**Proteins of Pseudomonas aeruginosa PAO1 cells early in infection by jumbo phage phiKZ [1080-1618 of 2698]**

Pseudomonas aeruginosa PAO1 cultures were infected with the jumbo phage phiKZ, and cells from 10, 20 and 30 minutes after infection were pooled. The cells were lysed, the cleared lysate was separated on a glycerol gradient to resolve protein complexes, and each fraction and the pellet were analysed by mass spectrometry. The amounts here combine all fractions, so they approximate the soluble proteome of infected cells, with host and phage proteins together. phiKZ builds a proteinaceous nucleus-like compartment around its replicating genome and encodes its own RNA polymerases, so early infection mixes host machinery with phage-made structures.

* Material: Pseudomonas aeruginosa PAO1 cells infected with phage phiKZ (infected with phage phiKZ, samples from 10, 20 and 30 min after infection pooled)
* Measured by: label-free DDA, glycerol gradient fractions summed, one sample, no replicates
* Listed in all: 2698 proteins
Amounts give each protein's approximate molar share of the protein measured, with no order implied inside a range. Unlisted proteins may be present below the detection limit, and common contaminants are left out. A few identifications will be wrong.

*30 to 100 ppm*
gene name,protein
adhA,Alcohol dehydrogenase
aotM,Arginine/ornithine transport protein AotM
bamD,Outer membrane protein assembly factor BamD
bamE,Outer membrane protein assembly factor BamE
birA,Bifunctional ligase/repressor BirA
cheB1,Protein-glutamate methylesterase/protein-glutamine glutaminase 1
cmoA,Carboxy-S-adenosyl-L-methionine synthase
coaX,Type III pantothenate kinase
cysH,Adenosine 5'-phosphosulfate reductase
dauA,FAD-dependent catabolic D-arginine dehydrogenase DauA
dbpA,RNA helicase DbpA
dnaX,DNA polymerase III subunit gamma/tau
dxr,1-deoxy-D-xylulose 5-phosphate reductoisomerase
eco,Ecotin
fimX,FimX
fleQ,Transcriptional regulator FleQ
folC,Dihydrofolate synthase/folylpolyglutamate synthase
folM,"Dihydromonapterin reductase, FolM"
hisA,1-(5-phosphoribosyl)-5-[(5-phosphoribosylamino)methylideneamino] imidazole-4-carboxamide isomerase
hisF2,Putative imidazole glycerol phosphate synthase subunit hisF2
lasI,Acyl-homoserine-lactone synthase
liuB,"Methylcrotonyl-CoA carboxylase, beta-subunit"
metN2,Methionine import ATP-binding protein MetN 2
mexH,Probable Resistance-Nodulation-Cell Division (RND) efflux membrane fusion protein
minC,Probable septum site-determining protein MinC
msbA,ATP-dependent lipid A-core flippase
mtnC,Enolase-phosphatase E1
nuoH,NADH-quinone oxidoreductase subunit H
nuoN,NADH-quinone oxidoreductase subunit N
PA0020,LysM domain-containing protein
PA0559,NAD(P)/FAD-dependent oxidoreductase
PA0891,Succinylglutamate desuccinylase/Aspartoacylase catalytic domain-containing protein
PA1009,Glycine cleavage system transcriptional repressor
PA1041,Probable outer membrane protein
PA1061,PALP domain-containing protein
PA1170,TerC family protein
PA1225,Probable NAD(P)H dehydrogenase
PA1398,Lipoprotein
PA1440,YecA family protein
PA1442,Flagellar protein FliL
PA1494,Mucoidy inhibitor MuiA
PA1601,Probable aldehyde dehydrogenase
PA1644,Flavin_Reduct domain-containing protein
PA1689,Sulfatase domain-containing protein
PA1857,DUF808 domain-containing protein
PA2199,Probable dehydrogenase
PA2407,Probable adhesion protein
PA2483,Bac_luciferase domain-containing protein
PA2529,PmbA_TldD_C domain-containing protein
PA2540,Bifunctional alpha/beta hydrolase/class I SAM-dependent methyltransferase
PA2630,JmjC domain-containing protein
PA2666,"6-carboxy-5,6,7,8-tetrahydropterin synthase"
PA2731,Uncharacterized protein
PA2815,Acyl-coenzyme A dehydrogenase
PA3020,Probable soluble lytic transglycosylase
PA3040,DUF883 domain-containing protein
PA3047,Probable D-alanyl-D-alanine carboxypeptidase
PA3130,Acyl-CoA thioesterase
PA3350,Flagella basal body P-ring formation protein FlgA
PA3613,XFP_N domain-containing protein
PA3716,WG repeat-containing protein
PA3730,DUF1449 family protein
PA3798,Probable aminotransferase
PA3865,Probable amino acid binding protein
PA3998,UPF0250 protein PA3998
PA4015,MaoC-like domain-containing protein
PA4069,dTDP-4-dehydrorhamnose reductase
PA4073,Probable aldehyde dehydrogenase
PA4352,UspA domain-containing protein
PA4474,Metalloprotease TldD
PA4489,Alpha-2-macroglobulin homolog
PA4632,Peptidase_M48 domain-containing protein
PA4928,UPF0313 protein PA4928
PA5052,SPOR domain-containing protein
PA5133,Peptidase_M23 domain-containing protein
PA5150,Probable short-chain dehydrogenase
PA5209,CYTH domain-containing protein
PA5303,RidA family protein
PA5309,Probable oxidoreductase
PA5438,Probable transcriptional regulator
PA5504,D-methionine ABC transporter membrane protein
PA5505,Probable TonB-dependent receptor
pabB,Aminodeoxychorismate synthase
pcaR,Transcriptional regulator PcaR
phoP,Two-component response regulator PhoP
pilP,Type IV pilus inner membrane component PilP
pilY1,Type IV pilus biogenesis factor PilY1
potA,Spermidine/putrescine import ATP-binding protein PotA
potA2,Spermidine/putrescine import ATP-binding protein PotA 2
ppiD,Peptidyl-prolyl cis-trans isomerase D
pppA,PppA
pstS,Phosphate-binding protein PstS
Q8SCN0,PHIKZ282
Q8SCN7,PHIKZ275
Q8SCQ0,PHIKZ262
Q8SCR4,PHIKZ248
Q8SCV5,PHIKZ207
Q8SCX2,PHIKZ190
Q8SD04,PHIKZ158
Q8SDC0,PHIKZ042
queC,7-cyano-7-deazaguanine synthase
radA,DNA repair protein RadA
relA,GTP pyrophosphokinase
rlmD,23S rRNA (uracil(1939)-C(5))-methyltransferase RlmD
rlmM,Ribosomal RNA large subunit methyltransferase M
rnk,Nucleoside diphosphate kinase regulator
rsgA,Small ribosomal subunit biogenesis GTPase RsgA
rsmG,Ribosomal RNA small subunit methyltransferase G
sltB1,Soluble lytic transglycosylase B
spuE,Spermidine-binding periplasmic protein SpuE
spuF,Spermidine/putrescine import ATP-binding protein PotA
tatA,Sec-independent protein translocase protein TatA
tesB,Acyl-CoA thioesterase II
tsaD,tRNA N6-adenosine threonylcarbamoyltransferase
uppS,"Ditrans,polycis-undecaprenyl-diphosphate synthase ((2E,6E)-farnesyl-diphosphate specific)"
waaC,Lipopolysaccharide heptosyltransferase 1
wbpH,Probable glycosyltransferase WbpH
wbpJ,Probable glycosyl transferase WbpJ
xenB,Xenobiotic reductase

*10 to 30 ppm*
gene or accession,protein name
aat,Leucyl/phenylalanyl-tRNA--protein transferase
ackA,Acetate kinase
aer,Methyl-accepting chemotaxis protein Aer
algB,Alginate biosynthesis transcriptional regulatory protein AlgB
algU,RNA polymerase sigma-H factor
alkT,Rubredoxin-NAD(+) reductase
amiC,Aliphatic amidase expression-regulating protein
ansA,L-asparaginase I
aotQ,Arginine/ornithine transport protein AotQ
apaH,"Bis(5'-nucleosyl)-tetraphosphatase, symmetrical"
argR,HTH-type transcriptional regulator ArgR
aruH,Arginine--pyruvate transaminase AruH
astB,N-succinylarginine dihydrolase
atpH,ATP synthase subunit delta
atuF,"Geranyl-CoA carboxylase, alpha-subunit (Biotin-containing)"
atuR,Putative repressor of atu genes
azu,Azurin
bcp,Thioredoxin peroxidase
betA,Oxygen-dependent choline dehydrogenase
bkdA2,2-oxoisovalerate dehydrogenase subunit beta
cbpD,Chitin-binding protein CbpD
ccmE,Cytochrome c-type biogenesis protein CcmE
ccmF,Cytochrome c-type biogenesis protein CcmF
cdsA,Phosphatidate cytidylyltransferase
cheR1,Chemotaxis protein methyltransferase 1
cheZ,Protein phosphatase CheZ
chpA,Histidine kinase
clpP2,ATP-dependent Clp protease proteolytic subunit 2
cmk,Cytidylate kinase
coaD,Phosphopantetheine adenylyltransferase
cobH,Precorrin-8X methylmutase
cobN,Aerobic cobaltochelatase subunit CobN
cobW,Zinc chaperone CobW
cti,Cis/trans isomerase
cycH,Cytochrome c-type biogenesis protein CycH
cysA,Sulfate/thiosulfate import ATP-binding protein CysA
ddlA,D-alanine--D-alanine ligase A
dgt,Probable deoxyguanosinetriphosphate triphosphohydrolase
dgt2,Deoxyguanosinetriphosphate triphosphohydrolase-like protein
dhcB,3-oxoadipate CoA-transferase
dsbA,Thiol:disulfide interchange protein DsbA
dsbC,Thiol:disulfide interchange protein
dusA,tRNA-dihydrouridine(20/20a) synthase
dusB,tRNA-dihydrouridine synthase B
edd,Phosphogluconate dehydratase
epd,D-erythrose 4-phosphate dehydrogenase
exsA,HTH-type transcriptional regulator ExsA
exsD,Transcriptional antiactivator ExsD
fabF2,3-oxoacyl-[acyl-carrier-protein] synthase 2
fadH1,"2,4-dienoyl-CoA reductase FadH1"
fdnG,"Formate dehydrogenase-O, major subunit"
fdxA,Ferredoxin 1
fgtA,"Flagellar glycosyl transferase, FgtA"
fleN,Antiactivator FleN
fliI,Flagellum-specific ATP synthase
fliM,Flagellar motor switch protein FliM
fliN,Flagellar motor switch protein FliN
folP,Dihydropteroate synthase
fruI,Phosphoenolpyruvate--protein phosphotransferase
ftnA,Bacterial ferritin
ftsK,DNA translocase FtsK
fumC2,Fumarate hydratase class II 2
gcvT2,Aminomethyltransferase
gdhA,Glutamate dehydrogenase
glnE,Bifunctional glutamine synthetase adenylyltransferase/adenylyl-removing enzyme
glpT,Glycerol-3-phosphate transporter
gltD,Glutamate synthase small chain
gph1,Phosphoglycolate phosphatase 1
greB,Transcription elongation factor GreB
gshB,Glutathione synthetase
hemA,Glutamyl-tRNA reductase
hemH,Ferrochelatase
hflK,Protein HflK
hisB,Imidazoleglycerol-phosphate dehydratase
hisC2,Histidinol-phosphate aminotransferase 2
hisH1,Imidazole glycerol phosphate synthase subunit HisH 1
hisH2,Imidazole glycerol phosphate synthase subunit HisH 2
hmgA,"Homogentisate 1,2-dioxygenase"
hpaB,4-hydroxyphenylacetate 3-monooxygenase oxygenase component
hpcC,5-carboxy-2-hydroxymuconate semialdehyde dehydrogenase
hupA,DNA-binding protein HU-alpha
ibpA,Heat-shock protein IbpA
imm2,Pyocin-S2 immunity protein
iscA,Iron-binding protein IscA
iscU,Iron-sulfur cluster assembly scaffold protein IscU
ispF,"2-C-methyl-D-erythritol 2,4-cyclodiphosphate synthase"
kefB,Glutathione-regulated potassium-efflux system protein KefB
L7SZ11,PHIKZ115.2
L7T132,PHIKZ041.1
L7T4A8,PHIKZ185.1
ldcA,Lysine decarboxylase LdcA
ldhA,D-lactate dehydrogenase (Fermentative)
leuC,3-isopropylmalate dehydratase large subunit
lipA,Lipoyl synthase
liuD,"Methylcrotonyl-CoA carboxylase, alpha-subunit (Biotin-containing)"
lldP,L-lactate permease
lptA,1-acyl-sn-glycerol-3-phosphate acyltransferase
lptC,Lipopolysaccharide export system protein LptC
lptD,LPS-assembly protein LptD
lpxB,Lipid-A-disaccharide synthase
lpxH,"UDP-2,3-diacylglucosamine hydrolase"
lpxO1,Lipopolysaccharide biosynthetic protein LpxO1
lpxO2,Lipopolysaccharide biosynthetic protein LpxO2
lysP,Lysine-specific permease
mexC,Resistance-Nodulation-Cell Division (RND) multidrug efflux membrane fusion protein MexC
mgtE,Magnesium transporter MgtE
migA,"Alpha-1,6-rhamnosyltransferase MigA"
mnmC,tRNA 5-methylaminomethyl-2-thiouridine biosynthesis bifunctional protein MnmC
moeA2,Molybdopterin molybdenumtransferase
motA,Chemotaxis protein MotA
motD,MotD
mpl,"UDP-N-acetylmuramate--L-alanyl-gamma-D-glutamyl-meso-2,6-diaminoheptandioate ligase"
mraY,Phospho-N-acetylmuramoyl-pentapeptide-transferase
mrcA,Penicillin-binding protein 1A
mreC,Cell shape-determining protein MreC
msrA,Peptide methionine sulfoxide reductase MsrA
mucB,Sigma factor AlgU regulatory protein MucB
nadC,Nicotinate-nucleotide pyrophosphorylase [carboxylating]
nagZ,Beta-hexosaminidase
nmoA,Nitronate monooxygenase
nosZ,Nitrous-oxide reductase
nqrD,Na(+)-translocating NADH-quinone reductase subunit D
nrdJb,ribonucleoside-diphosphate reductase
nuoB,NADH-quinone oxidoreductase subunit B
nuoF,NADH-quinone oxidoreductase subunit F
nuoL,NADH-quinone oxidoreductase subunit L
opdC,Histidine porin OpdC
opgH,Glucans biosynthesis glucosyltransferase H
oprG,Outer membrane protein OprG
osmE,Osmotically inducible lipoprotein OsmE
P,Amino acid (Lysine/arginine/ornithine/histidine/octopine) ABC transporter periplasmic binding protein
PA0045,Curli production assembly/transport component CsgG
PA0055,DUF1993 domain-containing protein
PA0078,OmpA-like domain-containing protein
PA0115,N-acetyltransferase domain-containing protein
PA0126,Lipoprotein
PA0157,Probable Resistance-Nodulation-Cell Division (RND) efflux membrane fusion protein
PA0158,Probable Resistance-Nodulation-Cell Division (RND) efflux transporter
PA0182,Probable short-chain dehydrogenase
PA0225,Probable transcriptional regulator
PA0236,Probable transcriptional regulator
PA0250,CBS domain-containing protein
PA0329,UPF0339 protein PA0329
PA0335,Histidinol-phosphatase
PA0533,Probable transcriptional regulator
PA0541,Cytochrome c
PA0587,UPF0229 protein PA0587
PA0605,Probable permease of ABC transporter
PA0622,Probable bacteriophage protein
PA0745,Probable enoyl-CoA hydratase/isomerase
PA0746,Probable acyl-CoA dehydrogenase
PA0747,Probable aldehyde dehydrogenase
PA0759,Folate-binding protein
PA0769,DUF4845 domain-containing protein
PA0793,2-methylaconitate cis-trans isomerase PrpF
PA0856,DUF2059 domain-containing protein
PA0862,TenA family transcriptional regulator
PA0876,Probable transcriptional regulator
PA0900,Topoisomerase II
PA0935,Nucleoside triphosphate pyrophosphohydrolase
PA0959,HIT domain-containing protein
PA1015,Probable transcriptional regulator
PA1016,Thiolase_C domain-containing protein
PA1023,Probable short-chain dehydrogenase
PA1064,Lipoprotein
PA1068,Probable heat shock protein (Hsp90 family)
PA1127,Probable oxidoreductase
PA1202,Probable hydrolase
PA1216,Methyltransf_25 domain-containing protein
PA1228,Uncharacterized protein
PA1288,Probable outer membrane protein
PA1305,Uncharacterized protein
PA1307,Glutamine amidotransferase type-2 domain-containing protein
PA1324,Carboxypeptidase regulatory-like domain-containing protein
PA1330,Probable short-chain dehydrogenase
PA1470,Probable short-chain dehydrogenase
PA1487,Probable carbohydrate kinase
PA1526,Probable transcriptional regulator
PA1530,Uncharacterized protein
PA1550,FixH family protein
PA1551,Probable ferredoxin
PA1576,Probable 3-hydroxyisobutyrate dehydrogenase
PA1639,DUF4893 domain-containing protein
PA1654,Probable aminotransferase
PA1655,Probable glutathione S-transferase
PA1675,Smr domain-containing protein
PA1766,ATP-grasp domain-containing protein
PA1772,Putative 4-hydroxy-4-methyl-2-oxoglutarate aldolase
PA1790,tRNA-(Ms[2]io[6]A)-hydroxylase
PA1791,PHB domain-containing protein
PA1832,Probable protease
PA1837,DUF934 domain-containing protein
PA1880,Probable oxidoreductase
PA2020,Probable transcriptional regulator
PA2116,Putative hydro-lyase PA2116
PA2330,Acyl-CoA_dh_N domain-containing protein
PA2332,Probable transcriptional regulator
PA2352,Probable glycerophosphoryl diester phosphodiesterase
PA2379,Probable oxidoreductase
PA2504,Immunity protein Imm33 domain-containing protein
PA2551,Probable transcriptional regulator
PA2552,Probable acyl-CoA dehydrogenase
PA2554,Probable short-chain dehydrogenase
PA2582,ProQ domain-containing protein
PA2631,Probable acetyl transferase
PA2727,Protein kinase domain-containing protein
PA2729,Uncharacterized protein
PA2730,HrgA protein
PA2765,Dyp-type peroxidase C-terminal domain-containing protein
PA2797,STAS domain-containing protein
PA2798,Probable two-component response regulator
PA2864,DoxX family protein
PA2971,Large ribosomal RNA subunit accumulation protein YceD
PA2982,Biopolymer transporter ExbD
PA2988,Lipoprotein-releasing ABC transporter permease subunit
PA2990,Probable phosphodiesterase
PA3004,S-methyl-5'-thioinosine phosphorylase
PA3021,LprI domain-containing protein
PA3022,MOSC domain-containing protein
PA3084,DUF2797 domain-containing protein
PA3087,Metallophos domain-containing protein
PA3106,Uncharacterized oxidoreductase PA3106
PA3185,Putative glucose-6-phosphate 1-epimerase
PA3225,Probable transcriptional regulator
PA3255,Phosphoserine phosphatase
PA3285,"Probable sigma-70 factor, ECF subfamily"
PA3297,Probable ATP-dependent helicase
PA3310,Phosphoethanolamine transferase EptA
PA3341,Probable transcriptional regulator
PA3402,HlyD_D23 domain-containing protein
PA3440,DUF1244 domain-containing protein
PA3468,Mechanosensing system component YbdG
PA3483,DUF4349 domain-containing protein
PA3496,Leucyl-tRNA synthetase
PA3539,UPF0246 protein PA3539
PA3568,Uncharacterized protein PA3568
PA3578,Uncharacterized isomerase PA3578
PA3602,Glu_synthase domain-containing protein
PA3614,MBL fold metallo-hydrolase
PA3649,Putative zinc metalloprotease PA3649
PA3696,TIGR00266 family protein
PA3728,AAA family ATPase
PA3748,HlyC/CorC family transporter
PA3766,Probable aromatic amino acid transporter
PA3768,Probable metallo-oxidoreductase
PA3787,M23 family metallopeptidase
PA3795,Probable oxidoreductase
PA3797,CN hydrolase domain-containing protein
PA3828,Lipopolysaccharide export system permease protein LptF
PA3836,ABC transporter substrate-binding protein
PA3846,Isochorismatase domain-containing protein
PA3848,C4-dicarboxylate ABC transporter substrate-binding protein
PA3858,Probable amino acid-binding protein
PA3886,TIGR01459 family HAD-type hydrolase
PA3892,Biotin_lipoyl_2 domain-containing protein
PA3895,Probable transcriptional regulator
PA3896,Probable 2-hydroxyacid dehydrogenase
PA3924,Probable medium-chain acyl-CoA ligase
PA3949,TIGR03862 family flavoprotein
PA3972,Probable acyl-CoA dehydrogenase
PA3992,Lytic murein transglycosylase
PA4011,acidPPc domain-containing protein
PA4048,TIGR02281 family clan AA aspartic protease
PA4322,AAA domain-containing protein
PA4372,Peptidase_M75 domain-containing protein
PA4400,Probable pyrophosphohydrolase
PA4423,Penicillin-binding protein activator
PA4431,Ubiquinol-cytochrome c reductase iron-sulfur subunit
PA4441,Z-ring associated protein G
PA4455,Intermembrane phospholipid transport system permease protein MlaE
PA4456,Probable ATP-binding component of ABC transporter
PA4478,dTTP/UTP pyrophosphatase
PA4583,3'-phosphate/5'-hydroxy nucleic acid ligase
PA4604,CobW C-terminal domain-containing protein
PA4606,CstA N-terminal domain-containing protein
PA4616,Probable c4-dicarboxylate-binding protein
PA4620,2Fe-2S ferredoxin-type domain-containing protein
PA4657,Renalase
PA4685,Chromosome partitioning protein
PA4699,Uncharacterized protein
PA4709,Probable hemin degrading factor
PA4722,Aminotransferase
PA4735,DUF748 domain-containing protein
PA4786,Probable short-chain dehydrogenase
PA4827,Arylamine N-acetyltransferase
PA4851,Znf/thioredoxin_put domain-containing protein
PA4873,Probable heat-shock protein
PA4933,Transmembrane protein
PA4948,tRNA threonylcarbamoyladenosine biosynthesis protein TsaE
PA4966,Phytase-like domain-containing protein
PA4992,Aldo_ket_red domain-containing protein
PA5003,GNAT family N-acetyltransferase
PA5075,Probable permease of ABC transporter
PA5080,Proline iminopeptidase
PA5108,SmpA_OmlA domain-containing protein
PA5139,PBPb domain-containing protein
PA5159,Multidrug resistance protein
PA5195,Heat shock protein 15
PA5221,Probable FAD-dependent monooxygenase
PA5234,Probable oxidoreductase
PA5248,Cytochrome c domain-containing protein
PA5291,Probable choline transporter
PA5347,Helicase
PA5414,Uncharacterized protein
PA5437,Probable transcriptional regulator
PA5440,Probable peptidase
PA5441,Outer membrane assembly lipoprotein YfiO
PA5506,HTH rpiR-type domain-containing protein
PA5507,Isochorismatase domain-containing protein
PA5523,Probable aminotransferase
PA5528,Tim44 domain-containing protein
PA5542,Beta-lactamase domain-containing protein
PA5546,PKS_MT domain-containing protein
pabC,4-amino-4-deoxychorismate lyase
pchD,Pyochelin synthase PchD
pchE,Pyochelin synthetase PchE
pdxJ,Pyridoxine 5'-phosphate synthase
pgsA,CDP-diacylglycerol--glycerol-3-phosphate 3-phosphatidyltransferase
PHIKZ144,Endolysin gp144
phoU,Phosphate-specific transport system accessory protein PhoU homolog
phzG1,Probable pyridoxamine 5-phosphate oxidase
pilC,Type IV pilus assembly protein PilC
pilN,Type IV pilus inner membrane component PilN
pilT,Type IV pilus retractation ATPase PilT
pilU,Type IV pilus ATPase PilU
pilX,Type 4 fimbrial biogenesis protein PilX
ppc,Phosphoenolpyruvate carboxylase
ppiA,Peptidyl-prolyl cis-trans isomerase A
ppiC2,Peptidyl-prolyl cis-trans isomerase C2
pslE,PslE
pstB,Phosphate import ATP-binding protein PstB
pta,Phosphate acetyltransferase
ptsP,Phosphoenolpyruvate--protein phosphotransferase
ptxS,HTH-type transcriptional regulator PtxS
purE,N5-carboxyaminoimidazole ribonucleotide mutase
purN,Phosphoribosylglycinamide formyltransferase
pvdN,PvdN
pyrC,Dihydroorotase
Q8SCL2,PHIKZ300
Q8SCP0,PHIKZ272
Q8SCP1,PHIKZ271
Q8SCP4,PHIKZ268
Q8SCQ7,PHIKZ255
Q8SCS3,PHIKZ239
Q8SCS9,PHIKZ233
Q8SCT1,PHIKZ231
Q8SCU1,PHIKZ221
Q8SCU9,PHIKZ213
Q8SCV3,PHIKZ209
Q8SCW6,PHIKZ196
Q8SCW9,PHIKZ193
Q8SCY0,PHIKZ182
Q8SCY1,Peptidoglycan hydrolase gp181
Q8SCY3,PHIKZ179
Q8SCY8,PHIKZ174
Q8SCZ0,PHIKZ172
Q8SCZ2,PHIKZ170
Q8SD15,PHIKZ147
Q8SD36,PHIKZ126
Q8SD37,PHIKZ125
Q8SD40,PHIKZ122
Q8SD63,PHIKZ099
Q8SD64,PHIKZ098
Q8SD70,PHIKZ092
Q8SD71,PHIKZ091
Q8SD98,PHIKZ064
Q8SDA0,PHIKZ062
Q8SDA3,PHIKZ059
Q8SDA9,PHIKZ053
Q8SDB4,PHIKZ048
Q8SDB8,PHIKZ044
Q8SDD2,PHIKZ030
Q8SDD7,PHIKZ025
Q8SDE0,PHIKZ022
Q8SDE9,PHIKZ013
Q8SDF0,PHIKZ012
Q8SDF2,PHIKZ010
Q8SDF7,PHIKZ005
rbsB,D-ribose/D-allose-binding protein
rbsR,Ribose operon repressor RbsR
recJ,Single-stranded-DNA-specific exonuclease RecJ
recQ,DNA helicase
rhlB,ATP-dependent RNA helicase RhlB
ribD,Riboflavin biosynthesis protein RibD
rlmE,Ribosomal RNA large subunit methyltransferase E
rlmJ,Ribosomal RNA large subunit methyltransferase J
rpoZ,DNA-directed RNA polymerase subunit omega
rppH,RNA pyrophosphohydrolase
rsmB,Ribosomal RNA small subunit methyltransferase B
sbcC,Nuclease SbcCD subunit C
selA,L-seryl-tRNA(Sec) selenium transferase
selD,"Selenide, water dikinase"
sfsA,Sugar fermentation stimulation protein homolog
sigX,ECF sigma factor SigX
smc,Chromosome partition protein Smc
spuI,Probable glutamine synthetase
sstT,Serine/threonine transporter SstT
tatC,Sec-independent protein translocase protein TatC
thiC,Phosphomethylpyrimidine synthase
tlpQ,Methyl-accepting chemotaxis protein TlpQ
trmB,tRNA (guanine-N(7)-)-methyltransferase
trmD,tRNA (guanine-N(1)-)-methyltransferase
truD,tRNA pseudouridine synthase D
trxB2,Thioredoxin reductase
tse5,Toxin protein Tse5
tssK1,Type VI secretion system baseplate component TssK1
ttcA,tRNA-cytidine(32) 2-sulfurtransferase
ubiB,Probable protein kinase UbiB
ubiK,Ubiquinone biosynthesis accessory factor UbiK
uvrB,UvrABC system protein B
waaA,3-deoxy-D-manno-octulosonic acid transferase
waaP,Lipopolysaccharide core heptose(I) kinase WaaP
wapR,"Alpha-1,3-rhamnosyltransferase WapR"
wbpL,Glycosyltransferase WbpL
wbpM,Nucleotide sugar epimerase/dehydratase WbpM
wspA,Probable chemotaxis transducer
wzt,ABC subunit of A-band LPS efflux transporter
wzz,O-antigen chain length regulator
xcpQ,Secretin XcpQ
xseA,Exodeoxyribonuclease 7 large subunit